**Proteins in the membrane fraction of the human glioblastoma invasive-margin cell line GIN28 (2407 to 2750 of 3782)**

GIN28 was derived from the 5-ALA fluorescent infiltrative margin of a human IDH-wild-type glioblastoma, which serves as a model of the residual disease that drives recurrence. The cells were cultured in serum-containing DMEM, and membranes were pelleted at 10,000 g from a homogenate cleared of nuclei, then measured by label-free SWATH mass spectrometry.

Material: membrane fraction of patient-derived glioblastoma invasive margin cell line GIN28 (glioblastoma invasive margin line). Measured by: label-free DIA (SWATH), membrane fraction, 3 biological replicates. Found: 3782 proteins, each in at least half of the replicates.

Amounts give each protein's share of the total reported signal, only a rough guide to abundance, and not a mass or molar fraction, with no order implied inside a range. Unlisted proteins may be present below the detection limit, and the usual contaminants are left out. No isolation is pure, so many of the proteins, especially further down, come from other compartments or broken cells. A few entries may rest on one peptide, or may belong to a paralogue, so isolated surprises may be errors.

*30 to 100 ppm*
AARS2
ABR
ACOT8
ACSM2A
ACTL6A
ADAM10
AFDN
AGPAT4
AGPAT5
AGTRAP
ANKFY1
ANP32E
AP1S2
APH1A
APP
APPL2
ARL15
ARSA
ATAD3B
ATG3
ATP11C
ATP13A3
ATP6V0A2
ATXN2
AUH
AUP1
B3GAT3
BCKDK
BICD2
BTF3L4
BUD31
C11orf98
C2CD2
C8orf82
CC2D1A
CCDC127
CCDC50
CCDC6
CCNY
CDC16
CDK6
CDKAL1
CDS2
CHD4
CHMP7
CLASP1
CMAS
CMC1
CMSS1
CMTM3
CNOT7
COA7
COMMD2
COPS2
COX20
CSNK2A1
CTBP1
CTDNEP1
DBR1
DCTN4
DDR2
DDRGK1
DDX19A
DDX42
DECR2
DEGS1
DHX16
DHX57
DIMT1
DIP2C
DNMT1
DPH5
DPM3
DPP9
DRAP1
DYNC1LI2
EFR3A
EIF2B3
ELAC2
EMG1
EPS8
ERLEC1
EXOC4
EXOC5
EXOC7
EXOSC6
F3
FAF1
FARS2
FBN1
FDX1
FDXR
FITM2
FOXK1
FSTL1
FTL
FXN
FZD7
GALE
GAR1
GBF1
GBP1
GMFB
GNA12
GNL3L
GNPDA1
GNPNAT1
GOLIM4
GORASP2
GPAT4
GSDMD
GTPBP10
GTPBP4
GUK1
H2AZ2
HAGH
HBS1L
HDAC2
HEBP2
HLA-H
HLTF
ICMT
IFIT5
IFT25
IPO4
ISCU
ITCH
ITGB3
ITPA
KDELR2
KIAA0319L
KIDINS220
KIF23
KIF2C
L2HGDH
LANCL1
LIPA
LLPH
LRIG1
LRRC17
LRRC32
LTN1
LYAR
LZIC
MACO1
MACROH2A1
MAD2L1
MAIP1
MAP1A
ME1
METTL9
MFSD1
MICA
MIEF1
MINPP1
MME
MOB4
MOSPD2
MRM3
MRPL40
MRPL50
MSH2
MSH6
MSRA
MT-CYB
MT-ND2
MT-ND5
MTFP1
MTMR9
MTREX
MYO9B
NCAPH
NCDN
NCK1
NDUFA11
NDUFAF4
NDUFB6
NECAP2
NEU1
NFIX
NHERF1
NIF3L1
NLE1
NMT2
NOP2
NRM
NT5C3A
NT5DC1
NUCB1
NUDCD2
NUDT19
NUMB
NUP214
NUP54
NUP98
NXN
OARD1
OGA
OGFOD3
OPA3
OXNAD1
PAK1IP1
PAK4
PDLIM5
PDPR
PES1
PLAU
PLPP3
PLRG1
PNKP
PNPO
POLR2E
PPP1R12A
PPP1R2
PPP2R5D
PPP6C
PPP6R1
PRPF31
PRRC2A
PRRC2C
PSIP1
PSMF1
PSMG2
PTBP3
PTDSS2
PTPN23
PTPRA
PUM3
PUS1
PWP1
PXN
PYM1
QDPR
RAB22A
RAB24
RAB5B
RABGGTB
RABL3
RACGAP1
RBFOX2
RBM12
RBM4
RCC1
RCL1
RFC1
RFC3
RIOX2
RNASEH2B
ROCK2
RPA1
RRM2
RRP1
RRP9
RTN4IP1
S100A13
SAFB2
SART3
SCPEP1
SELENOK
SERINC1
SERPINE2
SERPING1
SF3B1
SFXN4
SH3BGRL
SIL1
SLC30A9
SLC38A2
SLC4A2
SLC5A3
SMPD1
SNAP29
SNRNP200
SNRNP70
SNRPF
SPECC1
SQLE
SRBD1
SRPK2
SRR
SRSF9
STAT3
SUN2
SUPT16H
SUPV3L1
TAOK3
TAPBPL
TBC1D10B
TBC1D15
TBC1D5
TBCD
TGM2
THEM6
TIMM17B
TIMP1
TMA16
TMEM106B
TMEM168
TMEM230
TMT1B
TPRG1L
TRA2B
TRAM2
TRAPPC3
TRAPPC5
TRAPPC6B
TRIO
TRIOBP
TRIP10
TRMU
TSPAN13
TTLL12
TXNRD2
UAP1
UBAC2
UBQLN1
UBQLN2
UBTD2
UBTF
UBXN1
UCHL3
UGGT2
UQCC2
UQCRH
USP7
VMA12
VPS26B
VPS4A
VRK1
VTA1
WARS2
WDR11
WDR12
WDR36
WFS1
WNT5B
XPO7
XPOT
YIPF4
YIPF5
YTHDF3
ZC3H7A
ZFYVE21
ZPR1